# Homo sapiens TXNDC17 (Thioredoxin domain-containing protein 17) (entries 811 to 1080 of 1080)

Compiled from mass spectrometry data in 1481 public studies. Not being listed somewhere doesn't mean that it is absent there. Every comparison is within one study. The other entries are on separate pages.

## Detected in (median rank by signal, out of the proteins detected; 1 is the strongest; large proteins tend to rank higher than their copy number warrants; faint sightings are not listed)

  1BR3-hTERT cells: no. 3900 of 7400 (1 study)
  retinal pigment epithelium: no. 3800 of 7100 (1 study)
  KCNR cells: no. 4300 of 8700 (1 study)
  NCI-H1568 cells: no. 4000 of 7200 (1 study)
  JJN-3 cells: no. 4300 of 8400 (1 study)
  Mast97 cells: no. 4400 of 8700 (1 study)
  renal proximal tubular epithelial cells: no. 4200 of 7500 (1 study)
  renal proximal tubular epithelial cells (Homo sapiens with BK polyomavirus): no. 4300 of 7500 (1 study)
  MAST109 cells: no. 4600 of 8700 (1 study)
  vertebra bone marrow: no. 3700 of 5400 (1 study)
  giant cell tumor of bone cells: no. 4200 of 7000 (1 study)
  pleura: no. 3700 of 5500 (1 study)
  proximal tubular epithelial cells: no. 4100 of 6400 (1 study)
  osteoblasts: no. 4400 of 7100 (1 study)
  K029A cells: no. 4400 of 6600 (1 study)
  fibroblasts (Homo sapiens with Human betaherpesvirus 5): no. 4700 of 6900 (1 study)
  osteosarcoma cells: no. 4800 of 7100 (1 study)
  OCI-Ly1 cells: no. 5300 of 7900 (1 study)
  NCI-H929 cells: no. 5600 of 8500 (1 study)
  Flp-In T-REx 293 cells: no. 5800 of 8300 (1 study)

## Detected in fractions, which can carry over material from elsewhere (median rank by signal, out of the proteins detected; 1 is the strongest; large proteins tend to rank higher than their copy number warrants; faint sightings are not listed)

  IMR-90 cells, soluble fraction: no. 30 of 7100 (1 study)
  MCF-7 cells, culture medium: no. 41 of 580 (1 study)
  iPSC-derived astrocytes, culture medium: no. 120 of 3100 (1 study)
  LS1034 cells, culture medium: no. 210 of 5700 (1 study)
  IMR-90 cells, insoluble fraction: no. 270 of 7300 (1 study)
  breast cancer cell lines, culture medium: no. 120 of 1500 (1 study)
  SW480 cells, culture medium: no. 200 of 3700 (2 studies, 120 to 290)
  HepaRG cells, culture medium: no. 91 of 640 (1 study)
  PANC-1 cells, culture medium: no. 210 of 2800 (1 study)
  HaCaT cells, culture medium: no. 140 of 1100 (3 studies, 100 to 290)
  MHCC97L cells, culture medium: no. 140 of 1100 (1 study)
  H3255 cells, culture medium: no. 130 of 840 (1 study)
  stomach, ultrafiltrate fraction (<10 kDa): no. 90 of 410 (1 study)
  seminal plasma, extracellular vesicles: no. 220 of 2200 (1 study)
  MDA-MB-231 cells, cytosol: no. 300 of 4200 (1 study)
  stomach, ultrafiltrate below 10 kDa: no. 190 of 1700 (1 study)
  pancreatic ductal adenocarcinoma cells, secretome: no. 270 of 3100 (1 study)
  BxPC-3 cells, culture medium: no. 270 of 2600 (1 study)
  MCF10A cells, extracellular vesicles: no. 210 of 1300 (2 studies, 100 to 320)
  Man-13 embryonic stem cells, culture medium: no. 300 of 2300 (1 study)
  keratinocytes, culture medium: no. 230 of 1400 (2 studies, 220 to 240)
  bone marrow mesenchymal stromal cells, culture medium: no. 300 of 1900 (1 study)
  HepG2 cells, culture medium: no. 230 of 1100 (1 study)
  THP-1 macrophages, culture medium: no. 240 of 1200 (2 studies, 190 to 280)
  myotubes, culture medium: no. 340 of 2500 (1 study)
  nasal epithelial cells, mucus: no. 440 of 4000 (1 study)
  H1975 cells, culture medium: no. 180 of 640 (1 study)
  foreskin fibroblasts, cytoplasm: no. 550 of 5900 (1 study)
  RKO cells, culture medium: no. 330 of 2200 (1 study)
  HEK293F cells, cytoplasm: no. 560 of 5700 (1 study)
  engineered vascular tissue, soluble extract: no. 660 of 8100 (1 study)
  HCC4006 cells, culture medium: no. 220 of 850 (1 study)
  HCT116 cells, culture medium: no. 370 of 2400 (2 studies, 350 to 390)
  mesenchymal stromal cells, extracellular vesicles: no. 360 of 2200 (1 study)
  bone marrow mesenchymal stem cells, culture medium: no. 230 of 870 (1 study)
  HEK293 cells, cytosol: no. 460 of 3500 (1 study)
  HEK293F cells, cytosol: no. 430 of 2900 (1 study)
  bronchial epithelial cells, mucus: no. 510 of 4000 (1 study)
  HEK293 cells, culture medium: no. 420 of 2500 (1 study)
  BLaER1 cells, chromatin: no. 610 of 4800 (1 study)
  neuroblastoma tumoroids, culture medium: no. 320 of 1200 (1 study)
  apoptotic bodies, extracellular vesicles: no. 430 of 2200 (1 study)
  urine, extracellular vesicles: no. 430 of 2200 (4 studies, 46 to 700)
  MIA PaCa-2 cells, soluble fraction: no. 410 of 2000 (1 study)
  colorectal cancer organoids, culture medium: no. 560 of 3700 (1 study)
  MIA PaCa-2 cells, culture medium: no. 480 of 2600 (2 studies, 460 to 500)
  iPSC-derived astrocytes, extracellular vesicles: no. 570 of 3600 (1 study)
  SU-DHL-5 cells, chromatin: no. 560 of 3400 (1 study)
  LoVo cells, culture medium: no. 440 of 2100 (1 study)
  pancreatic stellate cells, culture medium: no. 440 of 2100 (1 study)
  WI-26 fibroblasts, culture medium: no. 430 of 2000 (1 study)
  glioblastoma cells, culture medium: no. 480 of 2300 (2 studies, 350 to 600)
  stem cells from human exfoliated deciduous teeth, culture medium: no. 460 of 2100 (1 study)
  HS-5 cells, culture medium: no. 440 of 1900 (1 study)
  iPSC-derived astrocytes, extracellular vesicles (Homo sapiens with JC polyomavirus): no. 610 of 3600 (1 study)
  dental pulp stem cells, culture medium: no. 490 of 2300 (1 study)
  BEAS-2B cells, cytoplasm: no. 640 of 3800 (1 study)
  MDA-MB-231 cells, membranes: no. 690 of 4300 (1 study)
  ASC52telo cells, extracellular vesicles: no. 640 of 3700 (1 study)
  naive pluripotent stem cells, chromatin: no. 790 of 5600 (1 study)
  induced pluripotent stem cells, culture medium: no. 420 of 1600 (1 study)
  Caco-2 cells, culture medium: no. 480 of 2000 (1 study)
  brain microvascular endothelial cells, culture medium: no. 450 of 1700 (1 study)
  MEG-01 cells, secretome: no. 540 of 2300 (1 study)
  MDA-MB-231 cells, culture medium: no. 560 of 2500 (2 studies, 320 to 800)
  neutrophils, cytosol: no. 440 of 1500 (1 study)
  COLO 205 cells, culture medium: no. 540 of 2200 (1 study)
  HNSCC cell lines, culture medium: no. 650 of 3000 (1 study)
  C-33 A cells, cytoplasm: no. 570 of 2300 (1 study)
  fibroblasts, culture medium: no. 500 of 1700 (1 study)
  HCT116 cells, cytoplasm: no. 670 of 3000 (2 studies, 560 to 780)
  HT-29 cells, culture medium: no. 580 of 2200 (1 study)
  retina, lysis buffer extract: no. 840 of 4400 (1 study)
  U2OS cells, nucleus: no. 710 of 3100 (1 study)
  MDA-MB-231 cells, extracellular vesicles: no. 590 of 2100 (1 study)
  pancreatic cancer cell lines, culture medium: no. 710 of 2900 (2 studies, 320 to 1100)
  fibroblasts, cytosol: no. 1000 of 6100 (1 study)
  Jurkat cells, extracellular vesicles: no. 910 of 4600 (1 study)
  fibroblasts, cytosol (Homo sapiens with Murine respirovirus): no. 1000 of 5900 (1 study)
  lung cancer cell lines, culture medium: no. 880 of 4100 (1 study)
  PANC-1 cells, extracellular vesicles: no. 700 of 2500 (1 study)
  colorectal cancer cell lines, culture medium: no. 910 of 4100 (1 study)
  fibroblasts, mitochondria-enriched membranes: no. 820 of 3100 (1 study)
  hippocampus, lysis buffer extract: no. 1100 of 4300 (1 study)
  cancer-associated fibroblasts, culture medium: no. 1100 of 4100 (1 study)
  amniotic fluid, extracellular vesicles: no. 1100 of 4100 (2 studies, 890 to 1400)
  16HBE14o- cells, microvesicles (Homo sapiens with Mycobacteroides abscessus): no. 1200 of 4500 (1 study)
  angular gyrus, sarkosyl-insoluble fraction: no. 1100 of 4000 (1 study)
  HEK293 cells, soluble fraction: no. 1300 of 4300 (1 study)
  neuroblastoma xenograft, plasma membrane: no. 1300 of 4400 (1 study)
  engineered vascular tissue, ECM-enriched extract (guanidine): no. 2300 of 7800 (1 study)

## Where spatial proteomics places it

  cytosol: U2OS cells, Flp-In 293 cells, HFFF2 cells, HEK293 cells, SGBS adipocytes, SGBS preadipocytes, iNeurons, HaCaT cells, CFBE41o- cells, A549 cells

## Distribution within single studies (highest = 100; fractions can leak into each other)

  haematopoietic and lymphoid cancer cell lines 100, stomach cancer cell lines 64, prostate cancer cell lines 58, biliary tract cancer cell lines 57, down to bone cancer cell lines 26
  A-498 cells 100, Caki-2 cells 65, ECRF24 cells 51, ACHN cells 46, down to Caki-1 cells 45
  SD-1 cells 100, UT-7 cells 85, HEL92.1.7 cells 83, MOLM-13 cells 81, down to MM1 cells 29
  A375 cells 100, SH-4 cells 57, SK-MEL-3 cells 51, SK-MEL-1 cells 51, down to RPMI-7951 cells 39
  TT cells 100, COR-L24 cells 78, KYSE-270 cells 32, SU.86.86 cells 25
  2102Ep cells 100, foreskin fibroblasts 68, embryonic stem cells 28
  CAL-33 cells 100, Jurkat cells 42, HEK293T cells 36, SK-N-AS cells 35
  HuH-1 cells 100, Hep3B cells 69, HLF cells 67, PLC/PRF/5 cells 66, down to HepG2 cells 45
  NCI-H2030 cells 100, NCI-H1975 cells 100, SK-MEL-2 cells 75, BLM cells 71, down to A431 cells 43
  AsPC-1 cells 100, Panc 10.05 cells 68, HPAC cells 58, PANC-1 cells 31, down to SW1990 cells 17
  HuH-1 cells 100, PH5CH-LTm cells 76, PH5CM-LTb1 cells 75, Hep3B cells 69, down to HepG2 cells 45
  NCI-H23 cells culture medium 100, NCI-H1975 cells culture medium 71, NCI-H1437 cells culture medium 33
  SH-SY5Y cells 100, NLF cells 80, NBL-S cells 48
  OVSAHO cells 100, A2780 cells 96, ES-2 cells 94, KURAMOCHI cells 93, down to CaOV3 cells 41
  red blood cells 100, bone marrow reticulocytes 37, reticulocytes 34
  fractions of neural stem cells: cytosol 100, whole 71, nucleus 26
  fractions of HEK293T cells: whole 100, microsomes 74, REEP5-positive ER membrane vesicles 50
  fractions of HEK293T cells: whole 100, microsomes 63, SEC61b-positive ER membrane vesicles 42
  fractions of MDA-MB-231 cells: blebbisomes 100, motile vesicles 97, large extracellular vesicles 90, small extracellular vesicles 35

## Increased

  PeS-9 (4 µM, 48 h) vs DMSO vehicle [human 22Rv1 prostate cancer cells]: 1.8-fold (n=3)
  gemcitabine (20 nM, 24 h) vs untreated [human A375 melanoma cells]: 1.9-fold (n=3)
  vemurafenib (24 h) vs untreated [human A375 melanoma cells]: 1.9-fold (n=3)
  PR8 virus with NS1 F103/M106 infection vs mock [human A549 cells]: 1.7-fold (n=6)
  SARS-CoV-2 infection vs mock [primary human brain astrocytes cultured from healthy cortical tissue]: 1.4-fold (n=3)
  EBV infection (7 days) vs uninfected [primary B cells isolated from human peripheral blood and cultured]: 1.4-fold (n=3)
  24 h after induction vs uninduced, both DMSO vehicle [chromatin fraction of human BLaER1 cells]: 1.8-fold (n=3)
  triple-negative breast tumor vs matched adjacent non-tumor tissue [surgically resected breast tissue from patients with triple-negative breast cancer]: 1.6-fold (n=9)
  BT-549 triple-negative breast cancer cells vs non-tumorigenic MCF-10A cells [human BT-549 breast cancer cells vs human MCF-10A breast epithelial cells]: 1.6-fold (n=9)
  SARS-CoV-2 infection (24 h) vs mock [human Calu-3 cells]: 2-fold (n=3)
  L37AY40A mutant anastellin (30 µM, 24 h) vs untreated [conditioned basal media from primary human coronary artery smooth muscle cells]: 2.5-fold (n=3)
  Plasmax vs DMEM culture medium [human CRL-1620 brain cancer cells]: 1.5-fold (n=3)
  eosinophilic esophagitis vs healthy control [esophageal epithelial biopsies from adults]: 1.6-fold (n=10)
  5 µM FRB44 vs untreated [patient-derived GNS166 glioma stem cells cultured as adherent neural stem cell cultures]: 2.2-fold (n=4)
  5 µM FRB56 vs untreated [patient-derived GNS166 glioma stem cells cultured as adherent neural stem cell cultures]: 2.3-fold (n=4)
  ADAM12S overexpression vs ZsGreen control [human H1688 small cell lung cancer cells stably expressing ZsGreen]: 1.6-fold (n=3)
  CSC-enriched spheroids in serum-free 3D culture vs adherent parental cells in serum-containing medium [human HCT116 colorectal cancer cells]: 3.2-fold (n=3)
  TSPAN2 overexpression vs CD63 overexpression [extracellular vesicles from human HEK-293T cells]: 2-fold (n=3)
  day 12 of HC3X differentiation vs day 0 undifferentiated [human induced pluripotent stem cells undergoing hepatogenic differentiation]: 1.8-fold (n=4)
  PHD2 and GSTP1 double knockout vs control [human HT29 colorectal cancer cells]: 1.5-fold (n=3)
  ionizing radiation-induced senescence vs proliferating cells [human hTERT RPE-1 retinal pigment epithelial cells]: 1.7-fold (n=4)
  Inflachromene (5 days) vs untreated [proliferative early-passage human IMR90 lung fibroblasts]: 2.2-fold (n=3)
  hydrogen peroxide (2 h, lysed 24 h later) vs untreated [proliferative early-passage human IMR90 lung fibroblasts]: 1.5-fold (n=3)
  lesional vs non-lesional skin of psoriasis patients [laser-microdissected inner epidermis (excluding stratum corneum) of human skin biopsies]: 1.7-fold (n=8)
  lesional psoriasis skin vs healthy control skin [laser-microdissected inner epidermis (excluding stratum corneum) of human skin biopsies]: 2-fold (n=8)
  basal-out suspension culture vs Matrigel culture, both in differentiation medium for 6 days [human jejunal enteroids derived from adult stem cells]: 1.8-fold (n=4)
  apical-out suspension culture vs Matrigel culture, both in differentiation medium for 6 days [human jejunal enteroids derived from adult stem cells]: 2.1-fold (n=4)
  chronic BRAF-inhibitor resistant vs parental, both DMSO-treated [human K029A melanoma cells]: 2.5-fold (n=3)
  TGF-β1 (48 h) vs untreated [culture medium of human kidney PDGFRβ+ mesenchymal cells]: 1.6-fold (n=3)
  TGF-β1 (96 h) vs untreated [culture medium of human kidney PDGFRβ+ mesenchymal cells]: 1.8-fold (n=3)
  LNCaP prostate cancer cells vs benign RWPE-1 cells, both in MEM [human LNCaP prostate cancer cells vs human RWPE-1 benign prostate epithelial cells]: 1.6-fold (n=3)
  10 nM R1881 vs ethanol vehicle [human LNCaP cells grown in charcoal-stripped serum medium]: 1.6-fold (n=3)
  lung adenocarcinoma vs matched adjacent normal lung [surgically resected lung tissue from lung adenocarcinoma patients]: 2.7-fold (n=22)
  classical Hodgkin lymphoma cells vs germinal centre B cells [laser-microdissected cells from FFPE lymph node tissue of a patient with composite lymphoma]: 2.2-fold (n=4, technical repeats)
  classical Hodgkin lymphoma cells vs small lymphocytic lymphoma cells [laser-microdissected cells from FFPE lymph node tissue of a patient with composite lymphoma]: 2-fold (n=4, technical repeats)
  palbociclib (7 days) vs DMSO, serum-free medium for the last 24 h [human MDA-MB-231 breast cancer cells]: 1.5-fold (n=3)
  palbociclib (7 days) vs DMSO [serum-free culture medium of human MDA-MB-231 breast cancer cells]: 1.6-fold (n=3)
  Melbourne Medium vs conventional DMEM, both in 2D culture [human MDA-MB-231 breast cancer cells]: 1.5-fold (n=4)
  formalin-fixed paraffin-embedded vs fresh frozen preservation [WHO grade I meningioma tumour tissue from patients]: 2.2-fold (n=8)
  IGF1 supplementation vs none, day 5 of differentiation [primary human myotubes differentiated in culture from skeletal muscle myoblasts in serum-free medium]: 6.3-fold (n=4)
  day 10 vs day 1 of differentiation, with IGF1 [primary human myotubes differentiated in culture from skeletal muscle myoblasts in serum-free medium]: 1.6-fold (n=4)
  PAR2 agonist AC 264613 (100 µM, 3 h) vs untreated [neutrophil extracellular traps released by human blood neutrophils]: 4.7-fold (n=3)
  long-term zinc treatment vs untreated [human PC-3 prostate cancer cells]: 1.6-fold (n=3)
  erythrocytes vs circulating reticulocytes [human erythrocytes isolated from peripheral blood vs human circulating reticulocytes isolated from peripheral blood]: 3.1-fold (n=4)
  differentiated vs undifferentiated, wild type [human SH-SY5Y neuroblastoma cells]: 1.6-fold (n=3)
  postoperative leakage vs no leakage, day 1 after surgery [postoperative abdominal drain fluid from patients after pancreatic surgery]: 1.6-fold (n=14)
  SW620 vs SW480 cells [human SW620 colorectal adenocarcinoma cells vs human SW480 colorectal adenocarcinoma cells]: 1.4-fold (n=3)
  Sjögren's syndrome dry eye vs healthy subjects [tear fluid collected on Schirmer strips from human adults]: 1.6-fold (n=6)
  early-onset Alzheimer's disease vs age-matched cognitively unimpaired younger controls [post-mortem middle temporal lobe grey matter from human donors]: 1.6-fold (n=11)
  PMA-differentiated M0 macrophages vs undifferentiated THP-1 monocytes [PMA-differentiated human THP-1 macrophages vs human THP-1 cells]: 1.7-fold (n=3)
  squamous cell carcinoma vs basal cell carcinoma [tumour interstitial fluid from human skin tumour biopsies]: 1.7-fold (n=7)
  CKD stage 5 vs CKD stage 1 [urine of adult people]: 3.4-fold (n=9)
  reconditioning with whole blood vs decellularized [tissue-engineered human veins]: 3.6-fold (n=15)

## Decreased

  dBET6-resistant vs parental [human A1847 ovarian cancer cells]: 2.5-fold (n=4)
  thalidomide-degrader-resistant vs parental [human A1847 ovarian cancer cells]: 1.8-fold (n=4)
  osteogenic induction for 14 days vs growth medium (day 0), mock control cells [human ASC/TERT1 adipose-derived mesenchymal stem cells carrying an empty vector]: 1.9-fold (n=3)
  osteogenic induction for 14 days vs growth medium (day 0), control shRNA cells [human ASC/TERT1 adipose-derived mesenchymal stem cells carrying a control shRNA vector]: 1.5-fold (n=3)
  cortical organoids (IDMA medium) vs undifferentiated iPSCs [10-week cortical organoids differentiated from human induced pluripotent stem cells vs human induced pluripotent stem cells (UCLiOO017-A-1 line)]: 1.9-fold (n=3)
  cortical organoids (BrainPhys medium) vs undifferentiated iPSCs [10-week cortical organoids differentiated from human induced pluripotent stem cells vs human induced pluripotent stem cells (UCLiOO017-A-1 line)]: 2.3-fold (n=3)
  STM METTL3 inhibitor vs DMSO [cultured human cells]: 2.2-fold (n=4)
  14 days of differentiation (PBS) vs undifferentiated [human neural stem cells differentiated in culture for 14 days vs human neural stem cells in culture]: 1.7-fold (n=3)
  30 days of differentiation vs undifferentiated stem cells [human neocortex-derived neuroepithelial stem cell cultures]: 2.2-fold (n=3)
  60 days of differentiation vs undifferentiated stem cells [human neocortex-derived neuroepithelial stem cell cultures]: 2.8-fold (n=3)
  90 days of differentiation vs undifferentiated stem cells [human neocortex-derived neuroepithelial stem cell cultures]: 1.9-fold (n=3)
  120 days of differentiation vs undifferentiated stem cells [human neocortex-derived neuroepithelial stem cell cultures]: 1.9-fold (n=2)
  embryoid body differentiation vs undifferentiated stem cells [embryoid bodies differentiated from human H9 embryonic stem cells vs human H9 embryonic stem cells]: 1.4-fold (n=3)
  Barrett's esophagus vs normal esophagus [esophageal biopsies from humans]: 2-fold (n=5)
  cPDS vs untreated [human HEK293T cells]: 1.9-fold (n=5)
  MG132 vs DMSO in complete medium [human HEK293T cells]: 1.8-fold (n=4)
  MG132 vs DMSO in cysteine-free medium [human HEK293T cells]: 2-fold (n=4)
  HCMV infection (48 h) vs mock, in wild-type cells [human HFF-1 foreskin fibroblasts]: 1.6-fold (n=4)
  MG132 (from 2 h after infection) vs no MG132, in vaccinia virus infection at 12 h [human HFFF-TERT fibroblasts]: 1.5-fold (n=3)
  Ngn2-induced neurons (18 days) vs hiPSCs [human hiPSC-derived Ngn2-induced neurons vs human hiPSCs]: 5.8-fold (n=2)
  day 40 neurons vs undifferentiated iPSCs [human iPSC-derived NGN2-induced glial-free excitatory neurons (igNeurons) differentiated from iPSCs]: 1.9-fold (n=3)
  day 14 of neuronal induction vs undifferentiated iPSCs [human iPSC-derived cells carrying doxycycline-inducible NGN2, cultured feeder-free]: 1.7-fold (n=3)
  day 7 of neuronal differentiation vs undifferentiated iPSCs [human KOLF2.1J iPSCs differentiated into neurons in culture]: 1.5-fold (n=5)
  day 21 of neuronal differentiation vs undifferentiated iPSCs [human KOLF2.1J iPSCs differentiated into neurons in culture]: 1.7-fold (n=5)
  day 28 of neuronal differentiation vs undifferentiated iPSCs [human KOLF2.1J iPSCs differentiated into neurons in culture]: 2.1-fold (n=5)
  day 5 vs day 0 of doxycycline-induced NGN3 differentiation [human NGN3-inducible iPSC-derived neurons (NGN3m line) differentiated in culture]: 1.9-fold (n=3)
  day 5 vs day 3 of doxycycline-induced NGN3 differentiation [human NGN3-inducible iPSC-derived neurons (NGN3m line) differentiated in culture]: 2.1-fold (n=3)
  HSV-1 (MOI 1, 5 days) vs mock infection [human iPSC-derived (KOLF2.1J) neurons differentiated for 21 days]: 1.7-fold (n=3)
  day 4 of differentiation vs day 0 iPSCs [human Ff-I01 iPSCs differentiated into hepatocyte-like cells in 2D culture]: 1.6-fold (n=2)
  day 7 of differentiation vs day 0 iPSCs [human Ff-I01 iPSCs differentiated into hepatocyte-like cells in 2D culture]: 2.8-fold (n=3)
  day 9 of differentiation vs day 0 iPSCs [human Ff-I01 iPSCs differentiated into hepatocyte-like cells in 2D culture]: 3-fold (n=3)
  day 11 of differentiation vs day 0 iPSCs [human Ff-I01 iPSCs differentiated into hepatocyte-like cells in 2D culture]: 2.4-fold (n=3); this study has 2 more such comparisons
  hepatocellular carcinoma tumor vs adjacent non-tumor tissue [liver tissue from patients with hepatocellular carcinoma]: 1.6-fold (n=124)
  lymphocyte-rich hepatocellular carcinoma vs adjacent normal tissue [formalin-fixed paraffin-embedded liver tissue from patients with hepatocellular carcinoma]: 1.6-fold (n=13)
  bicalutamide-resistant vs parental [human LNCaP prostate cancer cells grown in 2D culture]: 1.8-fold (n=3)
  apalutamide-resistant vs parental [human LNCaP prostate cancer cells grown in 2D culture]: 1.9-fold (n=3)
  large cell neuroendocrine carcinoma vs adenocarcinoma [early-stage non-small cell lung cancer tumours]: 1.3-fold (n=10)
  co-culture with neural progenitor cells vs spheroids alone [human MCF-7 breast cancer cells FACS-sorted from 3D spheroids]: 1.4-fold (n=4)
  long-term estrogen-deprived (LTED) vs parental, both serum-starved and unstimulated [human MCF7 breast cancer cells]: 1.6-fold (n=3)
  long-term estrogen-deprived (LTED) cells in their own estrogen-free medium vs parental cells in normal medium [human MCF7 breast cancer cells]: 1.8-fold (n=3)
  long-term estrogen deprivation vs parental regular medium [human MCF7 breast cancer cells]: 2.4-fold (n=3)
  KANSL2 overexpression vs empty-vector control [human NCI-H929 multiple myeloma cells]: 1.4-fold (n=4)
  5 uM brequinar (24 h) vs DMSO [human PaTu-8902 pancreatic cancer cells]: 1.4-fold (n=3)
  500 nM brequinar (7 days) vs DMSO [human PaTu-8902 pancreatic cancer cells]: 1.3-fold (n=3)
  day 18 vs day 0 of neuronal induction, 3D culture [human ReNcell neural stem cells differentiated into neurons]: 1.4-fold (n=2)
  retinoic acid in 10% FBS for 6 days vs undifferentiated [human SH-SY5Y neuroblastoma cells]: 1.6-fold (n=3)
  2 days after wounding vs 1 day after wounding [full-thickness skin biopsies from leg wounds of healthy older adults]: 1.4-fold (n=14)
  abrocitinib 4 weeks vs before treatment, lesional skin [skin tape strips from adults with moderate-to-severe atopic dermatitis, abrocitinib arm]: 1.8-fold (n=11)
  M1 polarisation (IFN-γ and LPS) vs unpolarised M0 [serum-free conditioned medium from PMA-differentiated human THP-1 macrophages]: quantified only in M0 (n=3)
  CPSF6 knockdown vs non-silencing control, both at 39 °C [human U-2 OS osteosarcoma cells]: 1.6-fold (n=4)
  TBXT-inhibiting DARPin D4 vs control DARPin E3_5, both with non-targeting sgRNA [human UM-Chor1 chordoma cells expressing Cas9]: 1.9-fold (n=3)

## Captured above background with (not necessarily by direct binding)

  FLAG-AK2 pull-down vs empty vector pull-down, both SDA crosslinked in cells [anti-FLAG pull-downs from human 293 cells transfected with FLAG-AK2 vs anti-FLAG pull-downs from human 293 cells transfected with empty vector]: 3.6-fold (n=3)
  6psHA pull-down vs biotin alone [pull-downs with NeutrAvidin beads from lysates of human bone marrow stromal cells]: quantified only in 6psHA (n=5)
  PARP10 pull-down vs control pull-down [His-PARP10 pull-downs from human HCT116 cell lysate]: 2.6-fold (n=4)
  HA-CCDC127 pull-down vs mock, both in FAM136A knockout cells [anti-HA immunoprecipitates from human HEK293 Flp-In T-REx FAM136A knockout cells grown on glucose]: quantified only in HA-CCDC127 (n=4)
  chromatosome (unmodified H1.2) pull-down vs empty beads [streptavidin-bead pull-downs from human HEK293T cell lysate]: quantified only in chromatosome unmodified (n=3)
  TLR7 probe vs IgG control [streptavidin pull-downs of cell-surface proximity-labelled human MEL562 melanoma cells]: 5.9-fold (n=3)
  endocytosed biotinylated capture vs control capture, hypoxia [streptavidin pull-downs from patient-derived glioblastoma culture U3017MG]: quantified only in Endocytosed hypoxia (n=3)

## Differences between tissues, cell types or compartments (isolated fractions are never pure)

  embryonal carcinoma cells vs foreskin fibroblasts [Homo sapiens]: 1.5-fold higher (n=3)
  late vs early endosomes, infected without amphotericin B [Homo sapiens A549 cells]: 2.2-fold higher (n=3)
  primary adipocytes vs stromal vascular fraction [Homo sapiens]: 1.6-fold higher (n=7)
  density fraction 4 (endo-lysosomal-enriched EVs) vs fraction 1 (plasma membrane-enriched EVs) [extracellular vesicles isolated by density gradient from postmortem brain tissue of individuals with Alzheimer's disease]: 1.8-fold lower (n=8)
  density fraction 8 vs fraction 1 [extracellular vesicles isolated by density gradient from postmortem brain tissue of individuals with Alzheimer's disease]: 2.2-fold lower (n=5)
  nucleus vs cytosol, resting cells [Homo sapiens CD4+ T cells]: 6.4-fold lower (n=3)
  membrane/organelle fraction vs cytosol, resting cells [Homo sapiens CD4+ T cells]: 3.9-fold lower (n=3)
  isolated cerebral vessels vs bulk cortical tissue [cortical brain tissue of healthy adult humans]: 4.4-fold lower (n=4)
  nucleus vs cytoplasm in mock-infected cells [Homo sapiens cultured cells]: 4.6-fold lower (n=4)
  embryonic stem cells vs foreskin fibroblasts [Homo sapiens]: 2.2-fold lower (n=3)
  epithelium overlying fibroblastic foci vs IPF alveoli [laser-capture microdissected formalin-fixed lung tissue from humans]: 1.6-fold higher (n=11)
  FOXJ1-positive vs FOXJ1-negative epithelium [laser-microdissected epithelial cells from human fallopian tube lesions and high-grade serous carcinoma]: 1.5-fold lower (n=25)
  foreskin fibroblasts vs H9 embryonic stem cells [Homo sapiens]: 1.3-fold lower (n=3)
  immortalized HCMEC/D3 cells vs primary HBMVEC [Homo sapiens]: 1.8-fold lower (n=3)
  nuclear fraction vs cytoplasmic fraction [Homo sapiens HEK293F cells]: 22-fold lower (n=4)
  microsomes vs cell lysate [human HEK293T cells expressing cleavable epitope-tagged REEP5]: 1.4-fold lower (n=3)
  microsomes vs cell lysate [human HEK293T cells expressing cleavable epitope-tagged SEC61b]: 1.5-fold lower (n=3)
  neurites vs somata, wild-type ZNF804A [Homo sapiens iPSC-derived cortical neurons]: 2.4-fold higher (n=5)
  KURAMOCHI vs NIHOVCAR3 cells [Homo sapiens]: 1.7-fold higher (n=6)
  KURAMOCHI vs CAOV3 cells [Homo sapiens]: 2.2-fold higher (n=6)
  MoVes vs small EVs [extracellular vesicles from human MDA-MB-231 breast cancer cells]: 2.9-fold higher (n=3)
  nucleus vs whole cell input [human neural stem cells]: 2.4-fold lower (n=4)
  nucleus vs cytosol [human neural stem cells]: 3.7-fold lower (n=4)
  RKO cells vs iPSCs [Homo sapiens]: 1.3-fold higher (n=3)
  small membrane-bound remnants vs cell lysate [human SW480 colorectal cancer cells]: 2.6-fold lower (n=3)
  small membrane-bound remnants vs cell lysate [human SW620 colorectal cancer cells]: 1.9-fold lower (n=3)
  extracellular vesicles vs whole cell lysate [Homo sapiens trophectoderm stem cells]: 1.7-fold higher (n=6)
  white matter vs cortex in control brain [laser-microdissected formalin-fixed post-mortem human brain tissue]: 1.6-fold higher (n=3)